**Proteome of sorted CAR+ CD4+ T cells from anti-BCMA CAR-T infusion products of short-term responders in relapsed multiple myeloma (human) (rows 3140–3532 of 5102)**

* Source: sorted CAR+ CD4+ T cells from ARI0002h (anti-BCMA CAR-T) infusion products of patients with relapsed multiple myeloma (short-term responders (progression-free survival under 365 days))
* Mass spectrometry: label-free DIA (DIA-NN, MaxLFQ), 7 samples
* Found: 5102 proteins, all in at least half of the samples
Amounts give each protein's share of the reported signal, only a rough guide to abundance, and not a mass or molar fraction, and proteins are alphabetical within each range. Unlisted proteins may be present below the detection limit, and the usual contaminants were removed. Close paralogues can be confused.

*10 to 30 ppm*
gene	protein
ABCD2	ATP-binding cassette sub-family D member 2
ABI1	Abl interactor 1
ACBD5	Acyl-CoA-binding domain-containing protein 5
ACOX3	Peroxisomal acyl-coenzyme A oxidase 3
ACSF2	Medium-chain acyl-CoA ligase ACSF2, mitochondrial
ACYP1	Acylphosphatase-1
AGL	Glycogen debranching enzyme
AHCTF1	Protein ELYS
AKAP8L	A-kinase anchor protein 8-like
AKT2	RAC-beta serine/threonine-protein kinase
ANAPC1	Anaphase-promoting complex subunit 1
ANAPC5	Anaphase-promoting complex subunit 5
ANAPC7	Anaphase-promoting complex subunit 7
ANKFY1	Rabankyrin-5
ANO6	Anoctamin-6
AP3M1	AP-3 complex subunit mu-1
APPL1	DCC-interacting protein 13-alpha
ARFRP1	ADP-ribosylation factor-related protein 1
ARMC10	Armadillo repeat-containing protein 10
ARMC6	Armadillo repeat-containing protein 6
ARPC1A	Actin-related protein 2/3 complex subunit 1A
ATP2C1	Calcium-transporting ATPase type 2C member 1
ATP6V0A2	V-type proton ATPase 116 kDa subunit a 2
ATP6V1F	V-type proton ATPase subunit F
B3GAT3	Galactosylgalactosylxylosylprotein 3-beta-glucuronosyltransferase 3
BABAM1	BRISC and BRCA1-A complex member 1
BAG5	BAG family molecular chaperone regulator 5
BCL7C	B-cell CLL/lymphoma 7 protein family member C
BET1L	BET1-like protein
BORCS5	BLOC-1-related complex subunit 5
BRCC3	Lys-63-specific deubiquitinase BRCC36
BTN3A2	Butyrophilin subfamily 3 member A2
C1GALT1	Glycoprotein-N-acetylgalactosamine 3-beta-galactosyltransferase 1
CAMLG	Guided entry of tail-anchored proteins factor CAMLG
CANT1	Soluble calcium-activated nucleotidase 1
CASP8	Caspase-8
CAST	Calpastatin
CCDC12	Coiled-coil domain-containing protein 12
CCDC22	Coiled-coil domain-containing protein 22
CCDC9	Coiled-coil domain-containing protein 9
CCL5	C-C motif chemokine 5
CCNB1	G2/mitotic-specific cyclin-B1
CCNH	Cyclin-H
CCZ1B/CCZ1	Vacuolar fusion protein CCZ1 homolog B
CD226	CD226 antigen
CD55	Complement decay-accelerating factor
CDCA8	Borealin
CDK5	Cyclin-dependent kinase 5
CDYL2	Chromodomain Y-like protein 2
CEMIP2	Cell surface hyaluronidase CEMIP2
CENPP	Centromere protein P
CEPT1	Choline/ethanolaminephosphotransferase 1
CHAF1A	Chromatin assembly factor 1 subunit A
CHAMP1	Chromosome alignment-maintaining phosphoprotein 1
CHD1L	Chromodomain-helicase-DNA-binding protein 1-like
CHMP2B	Charged multivesicular body protein 2b
CLK3	Dual specificity protein kinase CLK3
CLP1	Polyribonucleotide 5'-hydroxyl-kinase Clp1
CLUH	Clustered mitochondria protein homolog
CLYBL	Citramalyl-CoA lyase, mitochondrial
CMTM3	CKLF-like MARVEL transmembrane domain-containing protein 3
CNOT10	CCR4-NOT transcription complex subunit 10
COMMD1	COMM domain-containing protein 1
COMMD4	COMM domain-containing protein 4
COPG2	Coatomer subunit gamma-2
CRYZL1	Quinone oxidoreductase-like protein 1
CTDNEP1	CTD nuclear envelope phosphatase 1
CTDSPL2	CTD small phosphatase-like protein 2
CTH	Cystathionine gamma-lyase
CXorf38	Uncharacterized protein CXorf38
CYFIP1	Cytoplasmic FMR1-interacting protein 1
DCAF8	DDB1- and CUL4-associated factor 8
DCUN1D5	DCN1-like protein 5
DDX20	Probable ATP-dependent RNA helicase DDX20
DDX51	ATP-dependent RNA helicase DDX51
DDX54	ATP-dependent RNA helicase DDX54
DDX60	Probable ATP-dependent RNA helicase DDX60
DECR2	Peroxisomal 2,4-dienoyl-CoA reductase [(3E)-enoyl-CoA-producing]
DENND1C	DENN domain-containing protein 1C
DERL2	Derlin-2
DHPS	Deoxyhypusine synthase
DYNC1LI2	Cytoplasmic dynein 1 light intermediate chain 2
EEF2K	Eukaryotic elongation factor 2 kinase
EEFSEC	Selenocysteine-specific elongation factor
EFL1	Elongation factor-like GTPase 1
EHMT1	Histone-lysine N-methyltransferase EHMT1
EHMT2	Histone-lysine N-methyltransferase EHMT2
ELMOD2	ELMO domain-containing protein 2
ELP1	Elongator complex protein 1
EML3	Echinoderm microtubule-associated protein-like 3
ENY2	Transcription and mRNA export factor ENY2
EPS15L1	Epidermal growth factor receptor substrate 15-like 1
EVI2B	Protein EVI2B
EXOC1	Exocyst complex component 1
EXOC3	Exocyst complex component 3
EXOC4	Exocyst complex component 4
EXOC7	Exocyst complex component 7
EXOSC3	Exosome complex component RRP40
EXOSC4	Exosome complex component RRP41
F11R	Junctional adhesion molecule A
FAM114A2	Protein FAM114A2
FAM50A	Protein FAM50A
FAM98A	Protein FAM98A
FER	Tyrosine-protein kinase Fer
FHL1	Four and a half LIM domains protein 1
FIBP	Acidic fibroblast growth factor intracellular-binding protein
FMC1	Protein FMC1 homolog
FMR1	Fragile X messenger ribonucleoprotein 1
FTO	Alpha-ketoglutarate-dependent dioxygenase FTO
FYB1	FYN-binding protein 1
GALK2	N-acetylgalactosamine kinase
GALNT7	N-acetylgalactosaminyltransferase 7
GBP4	Guanylate-binding protein 4
GCLC	Glutamate--cysteine ligase catalytic subunit
GEMIN4	Gem-associated protein 4
GINS1	DNA replication complex GINS protein PSF1
GLA	Alpha-galactosidase A
GLMN	Glomulin
GMFB	Glia maturation factor beta
GNB4	Guanine nucleotide-binding protein subunit beta-4
GOLGA2	Golgin subfamily A member 2
GOLM2	Protein GOLM2
GPAA1	GPI-anchor transamidase component GPAA1
GPR108	Protein GPR108
GPR180	Integral membrane protein GPR180
GSK3B	Glycogen synthase kinase-3 beta
GSTM1	Glutathione S-transferase Mu 1
GSTM3	Glutathione S-transferase Mu 3
GTF3C2	General transcription factor 3C polypeptide 2
GTF3C3	General transcription factor 3C polypeptide 3
GTPBP6	Putative GTP-binding protein 6
H6PD	GDH/6PGL endoplasmic bifunctional protein
HAUS3	HAUS augmin-like complex subunit 3
HAUS4	HAUS augmin-like complex subunit 4
HDDC2	5'-deoxynucleotidase HDDC2
HDHD3	Haloacid dehalogenase-like hydrolase domain-containing protein 3
HEBP2	Heme-binding protein 2
HECTD3	E3 ubiquitin-protein ligase HECTD3
HERC4	Probable E3 ubiquitin-protein ligase HERC4
HIKESHI	Protein Hikeshi
HIRIP3	HIRA-interacting protein 3
HJURP	Holliday junction recognition protein
HMBS	Porphobilinogen deaminase
HNRNPLL	Heterogeneous nuclear ribonucleoprotein L-like
IBA57	Iron-sulfur cluster assembly factor IBA57, mitochondrial
IFI30	Gamma-interferon-inducible lysosomal thiol reductase
IFT56	Intraflagellar transport protein 56
IKBKE	Inhibitor of nuclear factor kappa-B kinase subunit epsilon
IL32	Interleukin-32
INPP5K	Inositol polyphosphate 5-phosphatase K
INTS10	Integrator complex subunit 10
INTS15	Integrator complex subunit 15
INTS5	Integrator complex subunit 5
INTS6	Integrator complex subunit 6
INTS7	Integrator complex subunit 7
ITM2A	Integral membrane protein 2A
ITSN2	Intersectin-2
KDM1A	Lysine-specific histone demethylase 1A
KDM2A	Lysine-specific demethylase 2A
KEAP1	Kelch-like ECH-associated protein 1
KIDINS220	Kinase D-interacting substrate of 220 kDa
KIF15	Kinesin-like protein KIF15
KIF22	Kinesin-like protein KIF22
KTI12	Protein KTI12 homolog
LACTB2	Endoribonuclease LACTB2
LAGE3	EKC/KEOPS complex subunit LAGE3
LARP4B	La-related protein 4B
LDAH	Lipid droplet-associated hydrolase
LDB1	LIM domain-binding protein 1
LDLR	Low-density lipoprotein receptor
LMBRD2	G-protein coupled receptor-associated protein LMBRD2
LPCAT4	Lysophospholipid acyltransferase LPCAT4
LRCH1	Leucine-rich repeat and calponin homology domain-containing protein 1
LRRC47	Leucine-rich repeat-containing protein 47
LXN	Latexin
LYRM2	LYR motif-containing protein 2
LYZ	Lysozyme C
MACROD1	ADP-ribose glycohydrolase MACROD1
MAD1L1	Mitotic spindle assembly checkpoint protein MAD1
MAEA	E3 ubiquitin-protein transferase MAEA
MAGED2	Melanoma-associated antigen D2
MALSU1	Mitochondrial assembly of ribosomal large subunit protein 1
MALT1	Mucosa-associated lymphoid tissue lymphoma translocation protein 1
MAPK13	Mitogen-activated protein kinase 13
MAPK9	Mitogen-activated protein kinase 9
MBD1	Methyl-CpG-binding domain protein 1
MCAT	Malonyl-CoA-acyl carrier protein transacylase, mitochondrial
MCM3AP	Germinal-center associated nuclear protein
MCUR1	Mitochondrial calcium uniporter regulator 1
MDN1	Midasin
MECP2	Methyl-CpG-binding protein 2
MECR	Enoyl-[acyl-carrier-protein] reductase, mitochondrial
MED17	Mediator of RNA polymerase II transcription subunit 17
MFF	Mitochondrial fission factor
MGME1	Mitochondrial genome maintenance exonuclease 1
MIEF1	Mitochondrial dynamics protein MIEF1
MLYCD	Malonyl-CoA decarboxylase, mitochondrial
MPG	DNA-3-methyladenine glycosylase
MRPL28	Large ribosomal subunit protein bL28m
MRPL54	Large ribosomal subunit protein mL54
MRPS25	Small ribosomal subunit protein mS25
MRPS35	Small ribosomal subunit protein mS35
MSH3	DNA mismatch repair protein Msh3
MSI2	RNA-binding protein Musashi homolog 2
MTHFR	Methylenetetrahydrofolate reductase (NADPH)
MTX2	Metaxin-2
MYEF2	Myelin expression factor 2
MYO9B	Unconventional myosin-IXb
NAA25	N-alpha-acetyltransferase 25, NatB auxiliary subunit
NABP2	SOSS complex subunit B1
NADK2	NAD kinase 2, mitochondrial
NBN	Nibrin
NCBP3	Nuclear cap-binding protein subunit 3
NCDN	Neurochondrin
NDRG3	Protein NDRG3
NDUFAF7	Protein arginine methyltransferase NDUFAF7, mitochondrial
NEPRO	Nucleolus and neural progenitor protein
NOM1	Nucleolar MIF4G domain-containing protein 1
NOP14	Nucleolar protein 14
NOP9	Nucleolar protein 9
NRF1	Nuclear respiratory factor 1
NSD2	Histone-lysine N-methyltransferase NSD2
NSMCE1	Non-structural maintenance of chromosomes element 1 homolog
NSUN5	28S rRNA (cytosine-C(5))-methyltransferase
NT5C2	Cytosolic purine 5'-nucleotidase
NUBP1	Cytosolic Fe-S cluster assembly factor NUBP1
NUBP2	Cytosolic Fe-S cluster assembly factor NUBP2
NVL	Nuclear valosin-containing protein-like
NXT2	NTF2-related export protein 2
OAS1	2'-5'-oligoadenylate synthase 1
ORC4	Origin recognition complex subunit 4
ORC5	Origin recognition complex subunit 5
PAFAH1B2	Platelet-activating factor acetylhydrolase IB subunit alpha2
PALS2	Protein PALS2
PARL	Presenilin-associated rhomboid-like protein, mitochondrial
PARN	Poly(A)-specific ribonuclease PARN
PARP10	Protein mono-ADP-ribosyltransferase PARP10
PATL1	Protein PAT1 homolog 1
PDIA5	Protein disulfide-isomerase A5
PDP1	[Pyruvate dehydrogenase [acetyl-transferring]]-phosphatase 1, mitochondrial
PFKM	ATP-dependent 6-phosphofructokinase, muscle type
PGM2L1	Glucose 1,6-bisphosphate synthase
PI4KA	Phosphatidylinositol 4-kinase alpha
PIAS1	E3 SUMO-protein ligase PIAS1
PIK3R4	Phosphoinositide 3-kinase regulatory subunit 4
PIN4	Peptidyl-prolyl cis-trans isomerase NIMA-interacting 4
PIP4K2C	Phosphatidylinositol 5-phosphate 4-kinase type-2 gamma
PITPNM1	Membrane-associated phosphatidylinositol transfer protein 1
PKP1	Plakophilin-1
PLEKHF1	Pleckstrin homology domain-containing family F member 1
PLEKHO2	Pleckstrin homology domain-containing family O member 2
PLK1	Serine/threonine-protein kinase PLK1
PLOD3	Multifunctional procollagen lysine hydroxylase and glycosyltransferase LH3
POLA1	DNA polymerase alpha catalytic subunit
POLA2	DNA polymerase alpha subunit B
POLR1B	DNA-directed RNA polymerase I subunit RPA2
POLR2G	DNA-directed RNA polymerase II subunit RPB7
POLR2H	DNA-directed RNA polymerases I, II, and III subunit RPABC3
PPIE	Peptidyl-prolyl cis-trans isomerase E
PPM1B	Protein phosphatase 1B
PPME1	Protein phosphatase methylesterase 1
PPP1R2	Protein phosphatase inhibitor 2
PPP2R1B	Serine/threonine-protein phosphatase 2A 65 kDa regulatory subunit A beta isoform
PPP3CB	Serine/threonine-protein phosphatase 2B catalytic subunit beta isoform
PRIM2	DNA primase large subunit
PRKCQ	Protein kinase C theta type
PRKD2	Serine/threonine-protein kinase D2
PRMT3	Protein arginine N-methyltransferase 3
PRNP	Major prion protein
PRP4K	Serine/threonine-protein kinase PRP4 homolog
PRRC2C	Protein PRRC2C
PSEN1	Presenilin-1
PSMB5	Proteasome subunit beta type-5
PSMG3	Proteasome assembly chaperone 3
PTP4A2	Protein tyrosine phosphatase type IVA 2
PUDP	Pseudouridine-5'-phosphatase
PUM1	Pumilio homolog 1
PXN	Paxillin
PYHIN1	Pyrin and HIN domain-containing protein 1
PYM1	Partner of Y14 and mago
QTRT2	Queuine tRNA-ribosyltransferase accessory subunit 2
RAB3GAP1	Rab3 GTPase-activating protein catalytic subunit
RABL6	Rab-like protein 6
RALGAPB	Ral GTPase-activating protein subunit beta
RASA2	Ras GTPase-activating protein 2
RASGRP1	RAS guanyl-releasing protein 1
RBM26	RNA-binding protein 26
RBM7	RNA-binding protein 7
RBPJ	Recombining binding protein suppressor of hairless
RCN1	Reticulocalbin-1
REPS1	RalBP1-associated Eps domain-containing protein 1
RETSAT	All-trans-retinol 13,14-reductase
RHOH	Rho-related GTP-binding protein RhoH
RINT1	RAD50-interacting protein 1
RMDN3	Regulator of microtubule dynamics protein 3
RNF40	E3 ubiquitin-protein ligase BRE1B
RNF5	E3 ubiquitin-protein ligase RNF5
ROCK1	Rho-associated protein kinase 1
RRBP1	Ribosome-binding protein 1
RRP7A	Ribosomal RNA-processing protein 7 homolog A
RSRC2	Arginine/serine-rich coiled-coil protein 2
RTN4IP1	NAD(P)H oxidoreductase RTN4IP1, mitochondrial
SAAL1	Protein SAAL1
SDAD1	Protein SDA1 homolog
SDE2	Splicing regulator SDE2
SEC16A	Protein transport protein Sec16A
SEC24B	Protein transport protein Sec24B
SENP1	Sentrin-specific protease 1
SERINC1	Serine incorporator 1
SERPINH1	Serpin H1
SGTB	Small glutamine-rich tetratricopeptide repeat-containing protein beta
SH3BGRL	Adapter SH3BGRL
SIRT5	NAD-dependent protein deacylase sirtuin-5, mitochondrial
SLC12A2	Solute carrier family 12 member 2
SLC15A4	Solute carrier family 15 member 4
SLC25A25	Mitochondrial adenyl nucleotide antiporter SLC25A25
SLC27A4	Long-chain fatty acid transport protein 4
SLC30A9	Proton-coupled zinc antiporter SLC30A9, mitochondrial
SLC39A11	Zinc transporter ZIP11
SLC6A6	Sodium- and chloride-dependent taurine transporter
SMAD2	Mothers against decapentaplegic homolog 2
SMARCA4	SWI/SNF-related matrix-associated actin-dependent regulator of chromatin subfamily A member 4
SNUPN	Snurportin-1
SNX18	Sorting nexin-18
SP3	Transcription factor Sp3
SPAG5	Sperm-associated antigen 5
SPAG9	C-Jun-amino-terminal kinase-interacting protein 4
SRGAP2	SLIT-ROBO Rho GTPase-activating protein 2
ST3GAL1	CMP-N-acetylneuraminate-beta-galactosamide-alpha-2,3-sialyltransferase 1
ST6GAL1	Beta-galactoside alpha-2,6-sialyltransferase 1
STAM	Signal transducing adapter molecule 1
STAU1	Double-stranded RNA-binding protein Staufen homolog 1
STRIP1	Striatin-interacting protein 1
SUGP1	SURP and G-patch domain-containing protein 1
SUGP2	SURP and G-patch domain-containing protein 2
SV2A	Synaptic vesicle glycoprotein 2A
SYPL1	Synaptophysin-like protein 1
TAF5	Transcription initiation factor TFIID subunit 5
TAMM41	Phosphatidate cytidylyltransferase, mitochondrial
TASOR	Protein TASOR
TBC1D10A	TBC1 domain family member 10A
TBC1D24	TBC1 domain family member 24
TBC1D2B	TBC1 domain family member 2B
TBCC	Tubulin-specific chaperone C
TELO2	Telomere length regulation protein TEL2 homolog
TEX10	Testis-expressed protein 10
TFB1M	Dimethyladenosine transferase 1, mitochondrial
TM7SF3	Transmembrane 7 superfamily member 3
TMBIM1	Protein lifeguard 3
TMEM126B	Complex I assembly factor TMEM126B, mitochondrial
TMEM87A	Transmembrane protein 87A
TMEM87B	Transmembrane protein 87B
TNFRSF18	Tumor necrosis factor receptor superfamily member 18
TNFRSF4	Tumor necrosis factor receptor superfamily member 4
TONSL	Tonsoku-like protein
TOR3A	Torsin-3A
TRAPPC13	Trafficking protein particle complex subunit 13
TRIM4	E3 ubiquitin-protein ligase TRIM4
TRMT1	tRNA (guanine(26)-N(2))-dimethyltransferase
TRRAP	Transformation/transcription domain-associated protein
TSPAN31	Tetraspanin-31
TSR1	Pre-rRNA-processing protein TSR1 homolog
TTC4	Tetratricopeptide repeat protein 4
TTC7A	Tetratricopeptide repeat protein 7A
TTC9C	Tetratricopeptide repeat protein 9C
UBAC2	Ubiquitin-associated domain-containing protein 2
UBE2G2	Ubiquitin-conjugating enzyme E2 G2
UNC119	Protein unc-119 homolog A
UNC119B	Protein unc-119 homolog B
UPP1	Uridine phosphorylase 1
UQCC2	Ubiquinol-cytochrome c reductase complex assembly factor 2
USP19	Ubiquitin carboxyl-terminal hydrolase 19
VAC14	Protein VAC14 homolog
VIRMA	Protein virilizer homolog
VPS13C	Intermembrane lipid transfer protein VPS13C
VPS33A	Vacuolar protein sorting-associated protein 33A
VPS33B	Vacuolar protein sorting-associated protein 33B
VPS35L	VPS35 endosomal protein-sorting factor-like
VWA8	von Willebrand factor A domain-containing protein 8
WASF2	Actin-binding protein WASF2
WDR46	WD repeat-containing protein 46
WDR55	WD repeat-containing protein 55
WDR6	tRNA (34-2'-O)-methyltransferase regulator WDR6
WDR77	Methylosome protein WDR77
WIPF1	WAS/WASL-interacting protein family member 1
WNK1	Serine/threonine-protein kinase WNK1
ZBTB7B	Zinc finger and BTB domain-containing protein 7B
ZCCHC8	Zinc finger CCHC domain-containing protein 8
ZDHHC13	Palmitoyltransferase ZDHHC13
ZDHHC20	Palmitoyltransferase ZDHHC20
ZFR	Zinc finger RNA-binding protein
ZPR1	Zinc finger protein ZPR1
ZWINT	Outer kinetochore KNL1 complex subunit ZWINT